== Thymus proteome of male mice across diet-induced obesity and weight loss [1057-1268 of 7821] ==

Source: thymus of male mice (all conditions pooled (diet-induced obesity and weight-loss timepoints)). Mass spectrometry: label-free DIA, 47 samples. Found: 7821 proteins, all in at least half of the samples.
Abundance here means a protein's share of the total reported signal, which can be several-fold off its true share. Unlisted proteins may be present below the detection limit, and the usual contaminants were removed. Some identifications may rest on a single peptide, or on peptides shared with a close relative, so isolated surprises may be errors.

1057. Micall2 – MICAL-like protein 2 | 0.012%, found in 46 of 47
1058. Blvra – Biliverdin reductase A | 0.012%
1059. Por – NADPH--cytochrome P450 reductase | 0.012%
1060. Nup210 – Nuclear pore membrane glycoprotein 210 | 0.012%
1061. Mogs – Mannosyl-oligosaccharide glucosidase | 0.012%
1062. Tmed10 – Transmembrane emp24 domain-containing protein 10 | 0.012%
1063. Fkbp3 – Peptidyl-prolyl cis-trans isomerase FKBP3 | 0.012%
1064. Scp2 – Sterol carrier protein 2 | 0.012%
1065. Psmd1 – 26S proteasome non-ATPase regulatory subunit 1 | 0.012%
1066. Eloc – Elongin-C | 0.012%
1067. Ndufb6 – NADH dehydrogenase [ubiquinone] 1 beta subcomplex subunit 6 | 0.012%
1068. Dpp3 – Dipeptidyl peptidase 3 | 0.012%
1069. Cnp – 2',3'-cyclic-nucleotide 3'-phosphodiesterase | 0.012%
1070. Pin4 – Peptidyl-prolyl cis-trans isomerase NIMA-interacting 4 | 0.012%
1071. Ddx46 – Probable ATP-dependent RNA helicase DDX46 | 0.012%
1072. Tecr – Very-long-chain enoyl-CoA reductase | 0.012%
1073. Glo1 – Lactoylglutathione lyase | 0.012%
1074. Rad23a – UV excision repair protein RAD23 homolog A | 0.012%
1075. Dad1 – Dolichyl-diphosphooligosaccharide--protein glycosyltransferase subunit DAD1 | 0.012%
1076. Ass1 – Argininosuccinate synthase | 0.012%
1077. Aldh1b1 – Aldehyde dehydrogenase X, mitochondrial | 0.012%
1078. Ndufc2 – NADH dehydrogenase [ubiquinone] 1 subunit C2 | 0.012%
1079. Acot13 – Acyl-coenzyme A thioesterase 13 | 0.012%
1080. Tma7 – Translation machinery-associated protein 7 | 0.012%
1081. Lsm3 – U6 snRNA-associated Sm-like protein LSm3 | 0.012%
1082. Skp1 – S-phase kinase-associated protein 1 | 0.012%
1083. Upf1 – Regulator of nonsense transcripts 1 | 0.012%
1084. Esyt1 – Extended synaptotagmin-1 | 0.012%
1085. Pitpna – Phosphatidylinositol transfer protein alpha isoform | 0.012%
1086. Ndufb10 – NADH dehydrogenase [ubiquinone] 1 beta subcomplex subunit 10 | 0.012%
1087. Srsf10 – Serine/arginine-rich splicing factor 10 | 0.012%
1088. Lman2 – Vesicular integral-membrane protein VIP36 | 0.012%
1089. Srsf6 – Serine/arginine-rich splicing factor 6 | 0.012%
1090. Ctsa – Lysosomal protective protein | 0.012%
1091. Arl6ip1 – ADP-ribosylation factor-like protein 6-interacting protein 1 | 0.012%
1092. Sh3gl1 – Endophilin-A2 | 0.012%
1093. Yars1 – Tyrosine--tRNA ligase, cytoplasmic | 0.012%
1094. Myg1 – MYG1 exonuclease | 0.012%
1095. Hspb1 – Heat shock protein beta-1 | 0.012%
1096. Psmb9 – Proteasome subunit beta type-9 | 0.012%
1097. Metap2 – Methionine aminopeptidase 2 | 0.012%
1098. Nt5e – 5'-nucleotidase | 0.012%, found in 35 of 47
1099. Ube2m – NEDD8-conjugating enzyme Ubc12 | 0.012%
1100. Elob – Elongin-B | 0.012%
1101. Pafah1b3 – Platelet-activating factor acetylhydrolase IB subunit alpha1 | 0.012%
1102. Auh – Methylglutaconyl-CoA hydratase, mitochondrial | 0.012%
1103. Rps29 – Small ribosomal subunit protein uS14 | 0.012%
1104. Ube2k – Ubiquitin-conjugating enzyme E2 K | 0.012%
1105. Naga – Alpha-N-acetylgalactosaminidase | 0.012%
1106. Ndufb3 – NADH dehydrogenase [ubiquinone] 1 beta subcomplex subunit 3 | 0.012%
1107. Ctnnb1 – Catenin beta-1 | 0.012%
1108. Myef2 – Myelin expression factor 2 | 0.012%
1109. Cops3 – COP9 signalosome complex subunit 3 | 0.012%
1110. Hdac1 – Histone deacetylase 1 | 0.012%
1111. Acsl1 – Long-chain-fatty-acid--CoA ligase 1 | 0.012%
1112. Msh2 – DNA mismatch repair protein Msh2 | 0.012%
1113. Mlec – Malectin | 0.012%
1114. Mthfd1l – Monofunctional C1-tetrahydrofolate synthase, mitochondrial | 0.012%
1115. Eif4g1 – Eukaryotic translation initiation factor 4 gamma 1 | 0.012%
1116. Oat – Ornithine aminotransferase, mitochondrial | 0.012%
1117. Ctsc – Dipeptidyl peptidase 1 | 0.012%
1118. Lima1 – LIM domain and actin-binding protein 1 | 0.012%
1119. Lyz2 – Lysozyme C-2 | 0.012%
1120. Phpt1 – 14 kDa phosphohistidine phosphatase | 0.012%
1121. Iars1 – Isoleucine--tRNA ligase, cytoplasmic | 0.012%
1122. Kpna3 – Importin subunit alpha-4 | 0.012%
1123. Ly75 – Lymphocyte antigen 75 | 0.012%
1124. Rrs1 – Ribosome biogenesis regulatory protein homolog | 0.012%
1125. Ctsb – Cathepsin B | 0.012%
1126. Eif3i – Eukaryotic translation initiation factor 3 subunit I | 0.011%
1127. Mtco1 – Cytochrome c oxidase subunit 1 | 0.011%
1128. Aimp2 – Aminoacyl tRNA synthase complex-interacting multifunctional protein 2 | 0.011%
1129. Cryl1 – Lambda-crystallin homolog | 0.011%
1130. Vps26b – Vacuolar protein sorting-associated protein 26B | 0.011%
1131. Aldh4a1 – Delta-1-pyrroline-5-carboxylate dehydrogenase, mitochondrial | 0.011%
1132. Srrm1 – Serine/arginine repetitive matrix protein 1 | 0.011%
1133. Rnpep – Aminopeptidase B | 0.011%
1134. Pld3 – 5'-3' exonuclease PLD3 | 0.011%
1135. Lars1 – Leucine--tRNA ligase, cytoplasmic | 0.011%
1136. Enpep – Glutamyl aminopeptidase | 0.011%
1137. Ufm1 – Ubiquitin-fold modifier 1 | 0.011%
1138. Psmd14 – 26S proteasome non-ATPase regulatory subunit 14 | 0.011%
1139. Ubtf – Nucleolar transcription factor 1 | 0.011%
1140. Uba2 – SUMO-activating enzyme subunit 2 | 0.011%
1141. Casp3 – Caspase-3 | 0.011%
1142. Eif5 – Eukaryotic translation initiation factor 5 | 0.011%
1143. Septin2 – Septin-2 | 0.011%
1144. Ptprcap – Protein tyrosine phosphatase receptor type C-associated protein | 0.011%
1145. Rangap1 – Ran GTPase-activating protein 1 | 0.011%
1146. Slc16a1 – Monocarboxylate transporter 1 | 0.011%
1147. Vps4b – Vacuolar protein sorting-associated protein 4B | 0.011%
1148. Psmd2 – 26S proteasome non-ATPase regulatory subunit 2 | 0.011%
1149. Gpn3 – GPN-loop GTPase 3 | 0.011%, found in 30 of 47
1150. Tomm40 – Mitochondrial import receptor subunit TOM40 homolog | 0.011%
1151. Efhd2 – EF-hand domain-containing protein D2 | 0.011%
1152. Prkacb – cAMP-dependent protein kinase catalytic subunit beta | 0.011%
1153. Copb1 – Coatomer subunit beta | 0.011%
1154. Grhpr – Glyoxylate reductase/hydroxypyruvate reductase | 0.011%
1155. Trap1 – Heat shock protein 75 kDa, mitochondrial | 0.011%
1156. Cd36 – Platelet glycoprotein 4 | 0.011%
1157. Jpt1 – Jupiter microtubule associated homolog 1 | 0.011%
1158. Sephs1 – Selenide, water dikinase 1 | 0.011%
1159. Zap70 – Tyrosine-protein kinase ZAP-70 | 0.011%
1160. F13a1 – Coagulation factor XIII A chain | 0.011%
1161. Pds5b – Sister chromatid cohesion protein PDS5 homolog B | 0.011%
1162. Mtch2 – Mitochondrial carrier homolog 2 | 0.011%
1163. Calu – Calumenin | 0.011%
1164. Slc3a2 – Amino acid transporter heavy chain SLC3A2 | 0.011%
1165. Rpusd4 – Pseudouridylate synthase RPUSD4, mitochondrial | 0.011%
1166. Stk4 – Serine/threonine-protein kinase 4 | 0.011%
1167. Txndc5 – Thioredoxin domain-containing protein 5 | 0.011%
1168. Capg – Macrophage-capping protein | 0.011%
1169. Lipe – Hormone-sensitive lipase | 0.011%
1170. Lgals3 – Galectin-3 | 0.011%
1171. Mnat1 – CDK-activating kinase assembly factor MAT1 | 0.011%
1172. Sf3b6 – Splicing factor 3B subunit 6 | 0.011%
1173. Arl3 – ADP-ribosylation factor-like protein 3 | 0.011%
1174. Hmox2 – Heme oxygenase 2 | 0.011%
1175. Ndufa12 – NADH dehydrogenase [ubiquinone] 1 alpha subcomplex subunit 12 | 0.011%
1176. Mtrex – Exosome RNA helicase MTR4 | 0.011%
1177. Eif3l – Eukaryotic translation initiation factor 3 subunit L | 0.011%
1178. Bcap31 – B-cell receptor-associated protein 31 | 0.011%
1179. Rps17 – Small ribosomal subunit protein eS17 | 0.011%
1180. Gtf2i – General transcription factor II-I | 0.011%
1181. Thoc1 – THO complex subunit 1 | 0.011%
1182. Postn – Periostin | 0.011%
1183. Atp2a3 – Sarcoplasmic/endoplasmic reticulum calcium ATPase 3 | 0.011%
1184. Erap1 – Endoplasmic reticulum aminopeptidase 1 | 0.011%
1185. Cdipt – CDP-diacylglycerol--inositol 3-phosphatidyltransferase | 0.011%
1186. Pfas – Phosphoribosylformylglycinamidine synthase | 0.011%
1187. Hsd17b12 – Very-long-chain 3-oxoacyl-CoA reductase | 0.011%
1188. Hdgfl2 – Hepatoma-derived growth factor-related protein 2 | 0.011%
1189. Cdk1 – Cyclin-dependent kinase 1 | 0.011%
1190. Pgrmc2 – Membrane-associated progesterone receptor component 2 | 0.011%
1191. Farsb – Phenylalanine--tRNA ligase beta subunit | 0.011%
1192. Prpf40a – Pre-mRNA-processing factor 40 homolog A | 0.011%
1193. Alg8 – Dolichyl pyrophosphate Glc1Man9GlcNAc2 alpha-1,3-glucosyltransferase | 0.011%, found in 44 of 47
1194. Clint1 – Clathrin interactor 1 | 0.011%
1195. Bysl – Bystin | 0.011%
1196. Wbp2 – WW domain-binding protein 2 | 0.011%
1197. Nucb1 – Nucleobindin-1 | 0.011%
1198. Slc25a12 – Electrogenic aspartate/glutamate antiporter SLC25A12, mitochondrial | 0.011%
1199. Pdap1 – 28 kDa heat- and acid-stable phosphoprotein | 0.011%
1200. Nras – GTPase NRas | 0.011%
1201. Npepps – Puromycin-sensitive aminopeptidase | 0.011%
1202. Samhd1 – Deoxynucleoside triphosphate triphosphohydrolase SAMHD1 | 0.011%
1203. Nup93 – Nuclear pore complex protein Nup93 | 0.011%
1204. Smc6 – Structural maintenance of chromosomes protein 6 | 0.011%
1205. Col5a1 – Collagen alpha-1(V) chain | 0.011%
1206. Sec31a – Protein transport protein Sec31A | 0.011%
1207. Ndufa6 – NADH dehydrogenase [ubiquinone] 1 alpha subcomplex subunit 6 | 0.011%
1208. Mpdu1 – Mannose-P-dolichol utilization defect 1 protein | 0.011%
1209. Chmp1b1 – Charged multivesicular body protein 1B1 | 0.011%
1210. Galk2 – N-acetylgalactosamine kinase | 0.011%
1211. Itgal – Integrin alpha-L | 0.011%
1212. Lcp2 – Lymphocyte cytosolic protein 2 | 0.011%
1213. Coro7 – Coronin-7 | 0.01%
1214. Snrpc – U1 small nuclear ribonucleoprotein C | 0.01%
1215. Ctbp1 – C-terminal-binding protein 1 | 0.01%
1216. C3 – Complement C3 | 0.01%
1217. Lypla1 – Acyl-protein thioesterase 1 | 0.01%
1218. Uqcrq – Cytochrome b-c1 complex subunit 8 | 0.01%
1219. Icam1 – Intercellular adhesion molecule 1 | 0.01%
1220. Eif2s2 – Eukaryotic translation initiation factor 2 subunit 2 | 0.01%
1221. Hsd17b4 – Peroxisomal multifunctional enzyme type 2 | 0.01%
1222. Pfdn2 – Prefoldin subunit 2 | 0.01%
1223. Alad – Delta-aminolevulinic acid dehydratase | 0.01%
1224. Sbds – Ribosome maturation protein SBDS | 0.01%
1225. Gpx4 – Phospholipid hydroperoxide glutathione peroxidase GPX4 | 0.01%
1226. Capn1 – Calpain-1 catalytic subunit | 0.01%
1227. Dck – Deoxycytidine kinase | 0.01%
1228. Ppid – Peptidyl-prolyl cis-trans isomerase D | 0.01%
1229. Gltp – Glycolipid transfer protein | 0.01%
1230. Aifm1 – Apoptosis-inducing factor 1, mitochondrial | 0.01%
1231. Mat2b – Methionine adenosyltransferase 2 subunit beta | 0.01%
1232. Acsl5 – Long-chain-fatty-acid--CoA ligase 5 | 0.01%
1233. Btf3l4 – Transcription factor BTF3 homolog 4 | 0.01%
1234. Lonp1 – Lon protease homolog, mitochondrial | 0.01%
1235. RTRAF – RNA transcription, translation and transport factor protein | 0.01%
1236. Smurf1 – E3 ubiquitin-protein ligase SMURF1 | 0.01%
1237. Apool – MICOS complex subunit Mic27 | 0.01%
1238. Supt5h – Transcription elongation factor SPT5 | 0.01%
1239. Tnpo1 – Transportin-1 | 0.01%
1240. Lsm6 – U6 snRNA-associated Sm-like protein LSm6 | 0.01%
1241. Anxa3 – Annexin A3 | 0.01%
1242. Pdcd6 – Programmed cell death protein 6 | 0.01%
1243. Mug1 – Murinoglobulin-1 | 0.01%
1244. Atp6v1e1 – V-type proton ATPase subunit E 1 | 0.01%
1245. Cyfip2 – Cytoplasmic FMR1-interacting protein 2 | 0.01%
1246. Eif6 – Eukaryotic translation initiation factor 6 | 0.01%
1247. Rassf2 – Ras association domain-containing protein 2 | 0.01%
1248. Grk2 – Beta-adrenergic receptor kinase 1 | 0.01%
1249. Pdcd5 – Programmed cell death protein 5 | 0.01%
1250. Tpm4 – Tropomyosin alpha-4 chain | 0.01%
1251. Ap2a1 – AP-2 complex subunit alpha-1 | 0.01%
1252. Sec23a – Protein transport protein Sec23A | 0.01%
1253. Tpd52l2 – Tumor protein D54 | 0.01%
1254. Rgs10 – Regulator of G-protein signaling 10 | 0.01%
1255. Slc25a13 – Electrogenic aspartate/glutamate antiporter SLC25A13, mitochondrial | 0.01%
1256. Tcea1 – Transcription elongation factor A protein 1 | 0.01%
1257. Glyr1 – Cytokine-like nuclear factor N-PAC | 0.01%
1258. Eif2a – Eukaryotic translation initiation factor 2A | 0.01%
1259. Gtpbp1 – GTP-binding protein 1 | 0.01%
1260. Dcps – m7GpppX diphosphatase | 0.01%
1261. Arf5 – ADP-ribosylation factor 5 | 0.01%
1262. Prep – Prolyl endopeptidase | 0.01%
1263. Derl1 – Derlin-1 | 0.01%
1264. Pccb – Propionyl-CoA carboxylase beta chain, mitochondrial | 0.01%
1265. Tap2 – Antigen peptide transporter 2 | 0.01%
1266. Sae1 – SUMO-activating enzyme subunit 1 | 0.01%
1267. Lipa – Lysosomal acid lipase/cholesteryl ester hydrolase | 0.01%
1268. Ufd1 – Ubiquitin recognition factor in ER-associated degradation protein 1 | 0.01%